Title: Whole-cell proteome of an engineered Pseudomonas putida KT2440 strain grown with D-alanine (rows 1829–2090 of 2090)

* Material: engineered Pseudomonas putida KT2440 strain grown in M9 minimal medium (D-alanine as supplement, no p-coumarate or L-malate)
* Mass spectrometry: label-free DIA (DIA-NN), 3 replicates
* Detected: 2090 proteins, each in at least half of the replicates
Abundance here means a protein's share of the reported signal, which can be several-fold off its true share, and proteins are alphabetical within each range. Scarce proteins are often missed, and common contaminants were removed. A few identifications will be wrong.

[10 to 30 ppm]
* bdhA
* Phosphatidate cytidylyltransferase (cdsA)
* Carboxy-S-adenosyl-L-methionine synthase (cmoA)
* Cobyric acid synthase (cobQ)
* creA
* C4-dicarboxylate transport protein (dctA)
* histidine kinase (envZ)
* Carboxylesterase (estC)
* Ferredoxin 1 (fdxA)
* Flagellar biosynthesis protein FlhF (flhF)
* Phosphofructokinase (fruK)
* ATP-dependent helicase HrpB (hrpB)
* Co-chaperone protein HscB homolog (hscB)
* histidine kinase (kinB)
* Probable potassium transport system protein Kup (kup)
* LolC (lolC)
* Membrane-bound lytic murein transglycosylase F (mltF)
* DNA-binding transcriptional dual regulator (NO) (norR)
* Protein-L-isoaspartate O-methyltransferase (pcm)
* Protein PilG (pilG)
* Peptidyl-prolyl cis-trans isomerase C (ppiC-I)
* ABC transporter, ATP-binding protein (PP_0141)
* ABC transporter, permease protein (PP_0142)
* Transcriptional regulator (PP_0163)
* DUF904 domain-containing protein (PP_0318)
* Sulfite reductase, flavoprotein component (PP_0860)
* histidine kinase (PP_0887)
* cyclic-guanylate-specific phosphodiesterase (PP_0914)
* 3-beta hydroxysteroid dehydrogenase/isomerase family protein (PP_0918)
* YhdP central domain-containing protein (PP_0938)
* HTH-type transcriptional regulatory protein TyrR (PP_0997)
* peptidoglycan glycosyltransferase (PP_1058)
* Lipoprotein (PP_1204)
* Serine aminopeptidase S33 domain-containing protein (PP_1310)
* Transcriptional regulator, TetR family (PP_1497)
* UPF0270 protein PP_1747 (PP_1747)
* Glycosyl transferase, group 2 family protein (PP_1793)
* Smr domain protein (PP_1824)
* Oxidase (PP_1832)
* p-47-related protein (PP_2007)
* ATP-grasp domain-containing protein (PP_2330)
* Cell division protein ZapE (PP_2352)
* Cytochrome oxidase biogenesis protein (PP_2379)
* Transcriptional regulator, MerR family (PP_2740)
* Transporter (PP_2853)
* Alkylhydroperoxidase AhpD domain protein (PP_2959)
* Ornithine cyclodeaminase/mu-crystallin family protein (PP_3190)
* Transcriptional regulator, tetR family (PP_3300)
* Hydroxycinnamoyl-CoA hydratase-lyase (PP_3358)
* AB hydrolase-1 domain-containing protein (PP_3404)
* SCP domain-containing protein (PP_3563)
* Transcriptional regulator, LysR family (PP_3567)
* 5-dehydro-4-deoxyglucarate dehydratase (PP_3599)
* DNA alkylation repair protein (PP_3610)
* Transcriptional regulator, LysR family (PP_3669)
* histidine kinase (PP_3758)
* CobF protein (PP_3763)
* Outer membrane lipoprotein Blc (PP_4032)
* Cation-transporting P-type ATPase (PP_4261)
* CENP-V/GFA domain-containing protein (PP_4314)
* D-isomer specific 2-hydroxyacid dehydrogenase family protein (PP_4316)
* Uncharacterized HTH-type transcriptional regulator y4tD (PP_4424)
* Carbon-nitrogen hydrolase family protein (PP_4463)
* Segregation and condensation protein B (PP_4497)
* Lipoprotein (PP_4686)
* Muramoyltetrapeptide carboxypeptidase (PP_4799)
* Uncharacterized protein (PP_4941)
* Histidinol-phosphatase (PP_5147)
* DUF2059 domain-containing protein (PP_5160)
* RND efflux transporter (PP_5173)
* Uncharacterized protein (PP_5189)
* Acetyltransferase (PP_5344)
* Replication restart protein PriA (priA)
* DNA-binding transcriptional repressor PuuR-putrescine (puuR)
* DNA repair protein RecN (recN)
* Recombination protein RecR (recR)
* Ribonuclease HI (rnhA)
* Transcriptional regulatory protein tctD (tctD)
* tRNA threonylcarbamoyladenosine biosynthesis protein TsaB (tsaB)
* Lipopolysaccharide heptosyltransferase 1 (waaC)
* Glycosyl transferase WbpY (wbpY)
* Amidotransferase (yafJ)
* DNA-binding transcriptional regulator (ybhD)
* Hydrolase (ycaC-III)
* Regulator of flagellation (ycfJ)
* Uncharacterized transporter YgaY (ygaY)
* Aldose sugar dehydrogenase (yliI)

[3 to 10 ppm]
* Leucyl/phenylalanyl-tRNA--protein transferase (aat)
* Alkyl hydroperoxide reductase subunit F (ahpF)
* Probable M18 family aminopeptidase 2 (apeB)
* Endoglucanase (bcsG)
* Malonyl-[acyl-carrier protein] O-methyltransferase (bioC)
* Cytochrome c biogenesis ATP-binding export protein CcmA (ccmA)
* mRNA interferase (chpB)
* threonine-phosphate decarboxylase (cobC)
* Precorrin-6Y C(5,15)-methyltransferase (cobL)
* Precorrin-4 C(11)-methyltransferase (cobM)
* Cobaltochelatase subunit CobN (cobN)
* Bifunctional adenosylcobalamin biosynthesis protein (cobP)
* copR
* Multicopper oxidase (cumA)
* Probable exported copper efflux protein (cusF)
* ATP-dependent DNA helicase DinG (dinG)
* 2,5-diketo-D-gluconate reductase (dkgB)
* Thiol:disulfide interchange protein (dsbG)
* tRNA-dihydrouridine(20/20a) synthase (dusA)
* 5-formyltetrahydrofolate cyclo-ligase (fau)
* Cell division protein FtsQ (ftsQ)
* Gamma-aminobutyrate permease (gabP-I)
* UDP-glucose 4-epimerase (galE)
* Glutamyl-Q tRNA(Asp) synthetase (gluQ)
* Serine hydroxymethyltransferase 1 (glyA1)
* Imidazolonepropionase (hutI)
* 2-C-methyl-D-erythritol 4-phosphate cytidylyltransferase (ispD)
* histidine kinase (kdpD)
* Mechanosensitive channel protein, intermediate (Smaller, MscS-like) conductance, K+ efflux (kefA)
* LexA repressor 1 (lexA1)
* Lipoprotein releasing system, permease protein (lolE)
* Methyl-accepting chemotaxis protein McpH (mcpH)
* Probable malate dehydrogenase (mdh)
* Molybdate transport regulator (modR)
* Flagellar motor rotation protein (motB)
* Methylthioribose-1-phosphate isomerase (mtnA)
* Quinolinate synthase (nadA)
* 3-oxoadipate enol-lactonase 2 (pcaD)
* Glucose-6-phosphate isomerase 1 (pgi1)
* Phosphonoacetaldehyde hydrolase (phnX)
* Phosphate transporter (pitB)
* Sigma-54 dependent transcriptional regulator (PP_0051)
* Metalloprotease, insulinase family (PP_0144)
* CoA-transferase family III (PP_0159)
* Thioesterase putative domain-containing protein (PP_0262)
* Hemerythrin-like domain-containing protein (PP_0536)
* Enzyme (PP_0565)
* Transcriptional regulator, TetR family (PP_0594)
* Branched-chain amino acid ABC transporter, ATP-binding protein (PP_0615)
* Transcriptional regulator, MerR family (PP_0740)
* Hypoxanthine-guanine phosphoribosyltransferase (PP_0747)
* Adhesin (PP_0765)
* Inner membrane protein AmpE (PP_0790)
* Glycine betaine/carnitine/choline ABC transporter, periplasmic binding protein (PP_0870)
* OmpA family protein (PP_1128)
* Dual-specificity RNA pseudouridine synthase RluF (PP_1191)
* Polysaccharide deacetylase family protein (PP_1290)
* L,D-TPase catalytic domain-containing protein (PP_1451)
* DUF4398 domain-containing protein (PP_1503)
* Immunity protein (PP_1576)
* histidine kinase (PP_1695)
* ABC transporter (PP_1737)
* Arabinose 5-phosphate isomerase (PP_1806)
* Mg2+/Co2+ transporter (PP_1843)
* Uncharacterized protein (PP_1879)
* ExbD/TolR family protein (PP_1899)
* Enzyme (PP_2002)
* Lipoprotein (PP_2003)
* 3-oxoacyl-(Acyl-carrier-protein) reductase (PP_2175)
* Lipoprotein (PP_2197)
* histidine kinase (PP_2348)
* Cobalamin ABC transporter, periplasmic (PP_2418)
* Peptidase C39 family protein (PP_2447)
* ThiJ/PfpI family protein (PP_2491)
* DOPA decarboxylase (PP_2552)
* Metabolite MFS transporter, MHS family (PP_2569)
* histidine kinase (PP_2945)
* Transcriptional regulator, TetR family (PP_2951)
* YbhB/YbcL family Raf kinase inhibitor-like protein (PP_3081)
* Transcriptional regulator (Cro/CI family) (PP_3125)
* Glycosyl transferase, WecB/TagA/CpsF family (PP_3141)
* Universal stress protein family (PP_3237)
* Uncharacterized protein (PP_3428)
* histidine kinase (PP_3430)
* Putative aliphatic sulfonates-binding protein (PP_3528)
* Transcriptional regulator (PP_3539)
* Transmembrane sensor (PP_3555)
* RND efflux transporter, outer membrane protein (PP_3582)
* Sulfonate ABC transporter, ATP-binding protein (PP_3637)
* L-proline amide hydrolase (PP_3645)
* OLD protein-like TOPRIM domain-containing protein (PP_3680)
* Uncharacterized protein (PP_3704)
* non-specific serine/threonine protein kinase (PP_3834)
* Uncharacterized protein (PP_3898)
* Aminoglycoside phosphotransferase domain-containing protein (PP_3925)
* Transcriptional regulator, TetR family (PP_3960)
* DNA (cytosine-5-)-methyltransferase (PP_3989)
* Peptide ABC transporter, periplamic peptide-binding protein (PP_4146)
* Inner membrane ABC transporter permease protein YejB (PP_4148)
* Class 3 aminotransferase (PP_4154)
* Lipase (PP_4168)
* D-amino acid dehydrogenase 2 small subunit (PP_4311)
* Sensor histidine kinase/response regulator (PP_4363)
* Succinylglutamate desuccinylase/Aspartoacylase catalytic domain-containing protein (PP_4423)
* Transcriptional regulator, LysR family (PP_4467)
* Selenoprotein (PP_4513)
* ABC transporter, ATP-binding protein/permease protein (PP_4542)
* Glutamine synthetase (PP_4547)
* Urea amidolyase-related protein (PP_4575)
* M61 glycyl aminopeptidase (PP_4586)
* D-isomer specific 2-hydroxyacid dehydrogenase family protein (PP_4589)
* Membrane protein (PP_4652)
* CDP-diacylglycerol--serine O-phosphatidyltransferase (PP_4677)
* YqcC-like domain-containing protein (PP_4681)
* Transcriptional regulator, TetR family (PP_4754)
* UPF0313 protein PP_4872 (PP_4872)
* Methyl-accepting chemotaxis transducer (PP_4888)
* Uncharacterized protein (PP_4954)
* Ribosomal RNA small subunit methyltransferase E (PP_5019)
* G domain-containing protein (PP_5134)
* HTH-type transcriptional regulator TrpI (PP_5259)
* Epimerase/dehydratase-related protein (PP_5305)
* DUF2933 domain-containing protein (PP_5390)
* PqqA peptide cyclase (pqqE)
* Release factor glutamine methyltransferase (prmC)
* Phosphonate dehydrogenase (ptxD)
* Sodium/proline symporter (putP)
* pykF
* rbsA
* RecBCD enzyme subunit RecB (recB)
* 23S rRNA m1G745 methyltransferase (rlmAA)
* Ribosomal RNA large subunit methyltransferase F (rlmF)
* Zinc metalloprotease (rseP)
* Sulfur compound ABC transporter-ATP-binding subunit (sctC)
* Polyamine:pyruvate transaminase (spuC-I)
* Thiamine-monophosphate kinase (thiL)
* Cointegrate resolution protein T Tn4652 (tnpT-I)
* Cointegrate resolution protein T Tn4652 (tnpT-II)
* Sulfurtransferase (tusE)
* Ditrans,polycis-undecaprenyl-diphosphate synthase ((2E,6E)-farnesyl-diphosphate specific) (uppS)
* UvrABC system protein C (uvrC)
* UDP-sugar epimerase (wbpV)
* Putative HNH nuclease YajD (yajD)
* Probable ATP-binding protein YbiT (ybiT)
* Fe-containing alcohol dehydrogenase (yiaY)

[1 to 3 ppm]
* Thiol:disulfide interchange protein DsbD (dsbD-I)
* 2-amino-4-hydroxy-6-hydroxymethyldihydropteridine pyrophosphokinase (folK)
* Glutathione import ATP-binding protein GsiA (gsiA)
* Glycine-glutamate dipeptide porin (opdP)
* Outer membrane protein OprG (oprG)
* Transporter (PP_0241)
* DUF2157 domain-containing protein (PP_0426)
* Transcriptional regulator, GntR family (PP_0486)
* MORN domain protein (PP_0551)
* Transcriptional regulator, LuxR family (PP_0767)
* RND efflux transporter (PP_1517)
* Uncharacterized protein (PP_1523)
* DNA-binding response regulator, LuxR family (PP_2126)
* GntR family transcriptional regulator (PP_2333)
* Phage integrase (PP_2501)
* PP_2629
* Sensory box protein (PP_2739)
* Oxidoreductase (PP_3174)
* Phosphoribosyl transferase domain protein (PP_3230)
* Transcriptional regulator, LacI family (PP_3415)
* DNA-binding response regulator, LuxR family (PP_3551)
* JmjC domain-containing protein (PP_4017)
* Transcriptional regulator, Cro/CI family (PP_4100)
* Transcriptional regulator, TetR family (PP_4859)
* Hcp1 family type VI secretion system effector (PP_4886)
* SCP2 domain-containing protein (PP_5312)
* Metal ion transporter (PP_5322)
* Metal-binding chaperone (PP_5393)
* RecBCD enzyme subunit RecC (recC)
* Ribonuclease P protein component (rnpA)